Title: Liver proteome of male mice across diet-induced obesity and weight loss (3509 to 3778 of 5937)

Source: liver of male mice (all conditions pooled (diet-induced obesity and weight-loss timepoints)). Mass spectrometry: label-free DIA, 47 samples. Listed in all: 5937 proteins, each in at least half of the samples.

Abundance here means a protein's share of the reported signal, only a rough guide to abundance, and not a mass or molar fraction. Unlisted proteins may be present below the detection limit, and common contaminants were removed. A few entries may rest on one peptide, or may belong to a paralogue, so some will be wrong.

rank	symbol	name	share (ppm)	found_in
3509	Thop1	Thimet oligopeptidase	14	47/47
3510	Fcho2	F-BAR domain only protein 2	14	47/47
3511	Slc30a1	Proton-coupled zinc antiporter SLC30A1	14	47/47
3512	Ptprc	Receptor-type tyrosine-protein phosphatase C	14	47/47
3513	Snta1	Alpha-1-syntrophin	14	47/47
3514	Cdc123	Translation initiation factor eIF2 assembly protein	14	47/47
3515	Nup54	Nuclear pore complex protein Nup54	14	47/47
3516	Rpf2	Ribosome production factor 2 homolog	14	47/47
3517	Hook1	Protein Hook homolog 1	14	47/47
3518	Ttll12	Tubulin--tyrosine ligase-like protein 12	14	47/47
3519	Zbtb45	Zinc finger and BTB domain-containing protein 45	14	43/47
3520	Akr1b7	Aldo-keto reductase family 1 member B7	14	47/47
3521	P01801	Ig heavy chain V-III region J606	14	47/47
3522	Snx17	Sorting nexin-17	14	47/47
3523	Dhx8	ATP-dependent RNA helicase DHX8	14	47/47
3524	Elp1	Elongator complex protein 1	14	47/47
3525	Prpf31	U4/U6 small nuclear ribonucleoprotein Prp31	14	47/47
3526	Ubp1	Upstream-binding protein 1	14	47/47
3527	Pex26	Peroxisome assembly protein 26	14	47/47
3528	Exoc4	Exocyst complex component 4	14	47/47
3529	Ctso	Cathepsin O	14	47/47
3530	Myt1l	Myelin transcription factor 1-like protein	14	47/47
3531	Cmtm8	CKLF-like MARVEL transmembrane domain-containing protein 8	14	47/47
3532	Ubqln4	Ubiquilin-4	14	47/47
3533	Camk2d	Calcium/calmodulin-dependent protein kinase type II subunit delta	14	47/47
3534	Commd10	COMM domain-containing protein 10	14	47/47
3535	Sf3a2	Splicing factor 3A subunit 2	14	47/47
3536	Habp4	Intracellular hyaluronan-binding protein 4	14	47/47
3537	Itsn2	Intersectin-2	14	47/47
3538	Zfand6	AN1-type zinc finger protein 6	14	47/47
3539	Parp12	Protein mono-ADP-ribosyltransferase PARP12	14	47/47
3540	Cab39l	Calcium-binding protein 39-like	14	47/47
3541	Atg5	Autophagy protein 5	14	47/47
3542	Rabggtb	Geranylgeranyl transferase type-2 subunit beta	14	47/47
3543	Vps51	Vacuolar protein sorting-associated protein 51 homolog	14	47/47
3544	Fundc2	FUN14 domain-containing protein 2	14	47/47
3545	Eml4	Echinoderm microtubule-associated protein-like 4	14	47/47
3546	Cnot9	CCR4-NOT transcription complex subunit 9	13	47/47
3547	Bpnt2	Golgi-resident adenosine 3',5'-bisphosphate 3'-phosphatase	13	47/47
3548	Sft2d2	Vesicle transport protein SFT2B	13	47/47
3549	Tuba8	Tubulin alpha-8 chain	13	41/47
3550	Rab24	Ras-related protein Rab-24	13	47/47
3551	Tsr2	Pre-rRNA-processing protein TSR2 homolog	13	47/47
3552	Eipr1	EARP and GARP complex-interacting protein 1	13	47/47
3553	Shcbp1	SHC SH2 domain-binding protein 1	13	41/47
3554	Hectd3	E3 ubiquitin-protein ligase HECTD3	13	47/47
3555	Tubb1	Tubulin beta-1 chain	13	44/47
3556	Als2	Alsin	13	47/47
3557	Ppil1	Peptidyl-prolyl cis-trans isomerase-like 1	13	47/47
3558	Stxbp2	Syntaxin-binding protein 2	13	47/47
3559	Rnmt	mRNA cap guanine-N(7) methyltransferase	13	47/47
3560	Insr	Insulin receptor	13	47/47
3561	Txlna	Alpha-taxilin	13	47/47
3562	Mrpl20	Large ribosomal subunit protein bL20m	13	47/47
3563	Exoc8	Exocyst complex component 8	13	47/47
3564	Mob1b	MOB kinase activator 1B	13	47/47
3565	Ankrd28	Serine/threonine-protein phosphatase 6 regulatory ankyrin repeat subunit A	13	47/47
3566	Sugct	Succinyl-CoA:glutarate CoA-transferase	13	47/47
3567	Mcm2	DNA replication licensing factor MCM2	13	45/47
3568	Ifi27l2b	Interferon alpha-inducible protein 27-like protein 2B	13	47/47
3569	Rbm10	RNA-binding protein 10	13	47/47
3570	Timm29	Mitochondrial import inner membrane translocase subunit Tim29	13	47/47
3571	Ube2a	Ubiquitin-conjugating enzyme E2 A	13	47/47
3572	Wdr26	WD repeat-containing protein 26	13	47/47
3573	Fbxo4	F-box only protein 4	13	47/47
3574	Rab11a	Ras-related protein Rab-11A	13	47/47
3575	Zc3h11a	Zinc finger CCCH domain-containing protein 11A	13	47/47
3576	Uros	Uroporphyrinogen-III synthase	13	47/47
3577	Actl6a	Actin-like protein 6A	13	47/47
3578	Exoc7	Exocyst complex component 7	13	47/47
3579	Golph3	Golgi phosphoprotein 3	13	47/47
3580	Garem1	GRB2-associated and regulator of MAPK protein	13	44/47
3581	Mcam	Cell surface glycoprotein MUC18	13	47/47
3582	Esrp2	Epithelial splicing regulatory protein 2	13	47/47
3583	Edc4	Enhancer of mRNA-decapping protein 4	13	47/47
3584	Otulin	Ubiquitin thioesterase otulin	13	47/47
3585	Sumo1	Small ubiquitin-related modifier 1	13	47/47
3586	Sars2	Serine--tRNA ligase, mitochondrial	13	47/47
3587	Tfb1m	Dimethyladenosine transferase 1, mitochondrial	13	47/47
3588	Timm22	Mitochondrial import inner membrane translocase subunit Tim22	13	47/47
3589	Ebpl	Emopamil-binding protein-like	13	47/47
3590	Srgap1	SLIT-ROBO Rho GTPase-activating protein 1	13	46/47
3591	Dpysl3	Dihydropyrimidinase-related protein 3	13	47/47
3592	Tradd	Tumor necrosis factor receptor type 1-associated DEATH domain protein	13	47/47
3593	Hycc2	Hyccin 2	13	47/47
3594	Npl	N-acetylneuraminate lyase	13	47/47
3595	Mrps33	Small ribosomal subunit protein mS33	13	47/47
3596	Cmtm4	CKLF-like MARVEL transmembrane domain-containing protein 4	13	47/47
3597	Cgnl1	Cingulin-like protein 1	13	47/47
3598	Ubap2	Ubiquitin-associated protein 2	13	47/47
3599	Mrpl2	Large ribosomal subunit protein uL2m	13	47/47
3600	Oasl1	2'-5'-oligoadenylate synthase-like protein 1	13	47/47
3601	Ranbp9	Ran-binding protein 9	13	47/47
3602	Ascc1	Activating signal cointegrator 1 complex subunit 1	13	47/47
3603	Stk26	Serine/threonine-protein kinase 26	13	47/47
3604	Tubg1	Tubulin gamma-1 chain	13	47/47
3605	Crp	C-reactive protein	13	47/47
3606	Plekha6	Pleckstrin homology domain-containing family A member 6	13	47/47
3607	Parp14	Protein mono-ADP-ribosyltransferase PARP14	13	47/47
3608	Cdk2	Cyclin-dependent kinase 2	13	47/47
3609	Mtpap	Poly(A) RNA polymerase, mitochondrial	13	47/47
3610	Uevld	Ubiquitin-conjugating enzyme E2 variant 3	13	47/47
3611	Copz2	Coatomer subunit zeta-2	13	47/47
3612	Rdh13	Retinol dehydrogenase 13	13	47/47
3613	Mta2	Metastasis-associated protein MTA2	13	47/47
3614	Glmp	Glycosylated lysosomal membrane protein	13	47/47
3615	Fam83h	Protein FAM83H	13	47/47
3616	Herc4	Probable E3 ubiquitin-protein ligase HERC4	13	47/47
3617	Tbcd	Tubulin-specific chaperone D	13	47/47
3618	Stat2	Signal transducer and activator of transcription 2	13	47/47
3619	Lnpk	Endoplasmic reticulum junction formation protein lunapark	13	47/47
3620	Epn3	Epsin-3	13	47/47
3621	Ptbp2	Polypyrimidine tract-binding protein 2	13	47/47
3622	Xpo6	Exportin-6	13	47/47
3623	Slc12a7	Solute carrier family 12 member 7	13	47/47
3624	Ube4b	Ubiquitin conjugation factor E4 B	13	47/47
3625	Trex1	Three-prime repair exonuclease 1	13	47/47
3626	Brcc3	Lys-63-specific deubiquitinase BRCC36	13	47/47
3627	Cln8	Protein CLN8	13	45/47
3628	Nup62	Nuclear pore glycoprotein p62	13	47/47
3629	Tmem115	Transmembrane protein 115	13	47/47
3630	Abcb6	ATP-binding cassette sub-family B member 6	13	47/47
3631	Ighv1-62-3/Ighv1-72	Ig heavy chain V region 1-62-3	13	44/47
3632	Abhd4	(Lyso)-N-acylphosphatidylethanolamine lipase	13	47/47
3633	Susd2	Sushi domain-containing protein 2	13	47/47
3634	Slain2	SLAIN motif-containing protein 2	13	47/47
3635	Aaas	Aladin	13	47/47
3636	Sumo2	Small ubiquitin-related modifier 2	13	47/47
3637	Osbpl11	Oxysterol-binding protein-related protein 11	13	47/47
3638	Oacyl	O-acyltransferase like protein	13	45/47
3639	Slc35b1	Solute carrier family 35 member B1	13	46/47
3640	Hip1r	Huntingtin-interacting protein 1-related protein	13	47/47
3641	Slc39a7	Zinc transporter SLC39A7	13	47/47
3642	Clns1a	Methylosome subunit pICln	13	47/47
3643	Uimc1	BRCA1-A complex subunit RAP80	13	45/47
3644	Clec4g	C-type lectin domain family 4 member G	13	46/47
3645	Prrc2a	Protein PRRC2A	13	47/47
3646	Ppp2r5e	Serine/threonine-protein phosphatase 2A 56 kDa regulatory subunit epsilon isoform	13	47/47
3647	Psmg3	Proteasome assembly chaperone 3	13	47/47
3648	Creb1	Cyclic AMP-responsive element-binding protein 1	13	47/47
3649	Mrpl53	Large ribosomal subunit protein mL53	13	47/47
3650	Zng1	Zinc-regulated GTPase metalloprotein activator 1	13	47/47
3651	Ppfibp1	Liprin-beta-1	13	47/47
3652	Gosr2	Golgi SNAP receptor complex member 2	13	47/47
3653	Q9CRC3	UPF0235 protein C15orf40 homolog	13	47/47
3654	Tspan4	Tetraspanin-4	13	47/47
3655	Ears2	Nondiscriminating glutamyl-tRNA synthetase EARS2, mitochondrial	13	47/47
3656	Osbpl10	Oxysterol-binding protein-related protein 10	13	47/47
3657	Nufip2	FMR1-interacting protein NUFIP2	13	47/47
3658	Dctpp1	dCTP pyrophosphatase 1	13	47/47
3659	Mid1ip1	Mid1-interacting protein 1	13	47/47
3660	Dus3l	tRNA-dihydrouridine(47) synthase [NAD(P)(+)]-like	12	47/47
3661	Rasip1	Ras-interacting protein 1	12	47/47
3662	Cox15	Heme A synthase COX15	12	47/47
3663	Plvap	Plasmalemma vesicle-associated protein	12	47/47
3664	B3gat3	Galactosylgalactosylxylosylprotein 3-beta-glucuronosyltransferase 3	12	47/47
3665	Ggt5	Glutathione hydrolase 5 proenzyme	12	47/47
3666	Rab8b	Ras-related protein Rab-8B	12	47/47
3667	Exosc6	Exosome complex component MTR3	12	47/47
3668	Bad	Bcl2-associated agonist of cell death	12	45/47
3669	Nasp	Nuclear autoantigenic sperm protein	12	47/47
3670	Minpp1	Multiple inositol polyphosphate phosphatase 1	12	45/47
3671	Tmem9b	Transmembrane protein 9B	12	47/47
3672	Mdga1	MAM domain-containing glycosylphosphatidylinositol anchor protein 1	12	46/47
3673	Borcs5	BLOC-1-related complex subunit 5	12	47/47
3674	Nek9	Serine/threonine-protein kinase Nek9	12	47/47
3675	Oxct1	Succinyl-CoA:3-ketoacid coenzyme A transferase 1, mitochondrial	12	46/47
3676	Clvs2	Clavesin-2	12	47/47
3677	Inf2	Inverted formin-2	12	47/47
3678	Ubac2	Ubiquitin-associated domain-containing protein 2	12	47/47
3679	Mapre3	Microtubule-associated protein RP/EB family member 3	12	47/47
3680	Commd1	COMM domain-containing protein 1	12	47/47
3681	Afg1l	AFG1-like ATPase	12	47/47
3682	Ppfibp2	Liprin-beta-2	12	47/47
3683	Dipk2a	Divergent protein kinase domain 2A	12	47/47
3684	Proc	Vitamin K-dependent protein C	12	47/47
3685	Chid1	Chitinase domain-containing protein 1	12	47/47
3686	Nup210	Nuclear pore membrane glycoprotein 210	12	47/47
3687	Fan1	Fanconi-associated nuclease 1	12	45/47
3688	Gzma	Granzyme A	12	30/47
3689	Mvd	Diphosphomevalonate decarboxylase	12	47/47
3690	Lxn	Latexin	12	34/47
3691	Ascc3	Activating signal cointegrator 1 complex subunit 3	12	47/47
3692	Smpd2	Sphingomyelin phosphodiesterase 2	12	47/47
3693	Fyco1	FYVE and coiled-coil domain-containing protein 1	12	47/47
3694	Ndufaf7	Protein arginine methyltransferase NDUFAF7, mitochondrial	12	47/47
3695	Mrpl27	Large ribosomal subunit protein bL27m	12	47/47
3696	Rbm12	RNA-binding protein 12	12	47/47
3697	Vps18	Vacuolar protein sorting-associated protein 18 homolog	12	47/47
3698	Poldip3	Polymerase delta-interacting protein 3	12	47/47
3699	Maea	E3 ubiquitin-protein transferase MAEA	12	47/47
3700	Hspbp1	Hsp70-binding protein 1	12	47/47
3701	Hsdl1	Inactive hydroxysteroid dehydrogenase-like protein 1	12	47/47
3702	Tex2	Testis-expressed protein 2	12	47/47
3703	Cdkn1b	Cyclin-dependent kinase inhibitor 1B	12	47/47
3704	Dock9	Dedicator of cytokinesis protein 9	12	47/47
3705	P2rx4	P2X purinoceptor 4	12	47/47
3706	Tars2	Threonine--tRNA ligase, mitochondrial	12	47/47
3707	Msto1	Protein misato homolog 1	12	47/47
3708	Cyp2j6	Cytochrome P450 2J6	12	47/47
3709	Afm	Afamin	12	47/47
3710	Def6	Differentially expressed in FDCP 6	12	47/47
3711	Mrpl48	Large ribosomal subunit protein mL48	12	47/47
3712	Alg9	Alpha-1,2-mannosyltransferase ALG9	12	47/47
3713	Tatdn1	Deoxyribonuclease TATDN1	12	47/47
3714	Ptcd2	Pentatricopeptide repeat-containing protein 2, mitochondrial	12	47/47
3715	Adck1	AarF domain-containing protein kinase 1	12	47/47
3716	Comtd1	Catechol O-methyltransferase domain-containing protein 1	12	47/47
3717	Ncbp1	Nuclear cap-binding protein subunit 1	12	47/47
3718	Igfbp2	Insulin-like growth factor-binding protein 2	12	45/47
3719	Strn3	Striatin-3	12	47/47
3720	Mms19	MMS19 nucleotide excision repair protein homolog	12	47/47
3721	Snx7	Sorting nexin-7	12	47/47
3722	Clcn3	H(+)/Cl(-) exchange transporter 3	12	47/47
3723	C1rl	Complement C1r subcomponent-like protein	12	47/47
3724	Chchd1	Small ribosomal subunit protein mS37	12	47/47
3725	Acyp2	Acylphosphatase-2	12	47/47
3726	P01843	Ig lambda-1 chain C region	12	47/47
3727	Tor1b	Torsin-1B	12	47/47
3728	Spryd7	SPRY domain-containing protein 7	12	47/47
3729	Gucy1b1	Guanylate cyclase soluble subunit beta-1	12	47/47
3730	Slc1a2	Excitatory amino acid transporter 2	12	47/47
3731	Spg7	Mitochondrial inner membrane m-AAA protease component paraplegin	12	47/47
3732	Ppig	Peptidyl-prolyl cis-trans isomerase G	12	47/47
3733	Clec3b	Tetranectin	12	47/47
3734	Xpo5	Exportin-5	12	47/47
3735	Raf1	RAF proto-oncogene serine/threonine-protein kinase	12	47/47
3736	Get4	Golgi to ER traffic protein 4 homolog	12	47/47
3737	Kpna2	Importin subunit alpha-1	12	47/47
3738	Lrrfip1	Leucine-rich repeat flightless-interacting protein 1	12	47/47
3739	Sltm	SAFB-like transcription modulator	12	47/47
3740	Elovl3	Very long chain fatty acid elongase 3	12	45/47
3741	Unc45a	Protein unc-45 homolog A	12	47/47
3742	Wdr12	Ribosome biogenesis protein WDR12	12	47/47
3743	Exoc5	Exocyst complex component 5	12	47/47
3744	Gbp3	Guanylate-binding protein 3	12	47/47
3745	Prpf6	Pre-mRNA-processing factor 6	12	47/47
3746	Hikeshi	Protein Hikeshi	12	47/47
3747	F12	Coagulation factor XII	12	47/47
3748	Cdk9	Cyclin-dependent kinase 9	12	47/47
3749	Ptpn23	Tyrosine-protein phosphatase non-receptor type 23	12	47/47
3750	Mrps11	Small ribosomal subunit protein uS11m	12	47/47
3751	Polr2b	DNA-directed RNA polymerase II subunit RPB2	12	47/47
3752	Cntn3	Contactin-3	12	47/47
3753	Cryzl1	Quinone oxidoreductase-like protein 1	12	47/47
3754	Rab12	Ras-related protein Rab-12	12	47/47
3755	Rnf213	E3 ubiquitin-protein ligase RNF213	12	47/47
3756	Serpina10	Protein Z-dependent protease inhibitor	12	47/47
3757	Mrpl38	Large ribosomal subunit protein mL38	12	47/47
3758	Cpne2	Copine-2	12	47/47
3759	Hspa14	Heat shock 70 kDa protein 14	12	47/47
3760	Itpr1	Inositol 1,4,5-trisphosphate-gated calcium channel ITPR1	12	47/47
3761	Lipt1	Lipoyl amidotransferase LIPT1, mitochondrial	12	47/47
3762	Itpr2	Inositol 1,4,5-trisphosphate-gated calcium channel ITPR2	12	47/47
3763	Mboat7	Membrane-bound acylglycerophosphatidylinositol O-acyltransferase MBOAT7	12	47/47
3764	Ina	Alpha-internexin	12	25/47
3765	Mrpl51	Large ribosomal subunit protein mL51	12	47/47
3766	Aars2	Alanine--tRNA ligase, mitochondrial	12	47/47
3767	Cyp2u1	Cytochrome P450 2U1	12	47/47
3768	Gpaa1	GPI-anchor transamidase component GPAA1	12	47/47
3769	Rhot2	Mitochondrial Rho GTPase 2	12	47/47
3770	Ascc2	Activating signal cointegrator 1 complex subunit 2	11	47/47
3771	Ate1	Arginyl-tRNA--protein transferase 1	11	47/47
3772	Abcg5	ATP-binding cassette sub-family G member 5	11	47/47
3773	Mgat2	Alpha-1,6-mannosyl-glycoprotein 2-beta-N-acetylglucosaminyltransferase	11	47/47
3774	Sh3glb1	Endophilin-B1	11	47/47
3775	Tle2	Transducin-like enhancer protein 2	11	46/47
3776	FRRS1	Ferric-chelate reductase 1	11	46/47
3777	Washc1	WASH complex subunit 1	11	47/47
3778	Ipo4	Importin-4	11	47/47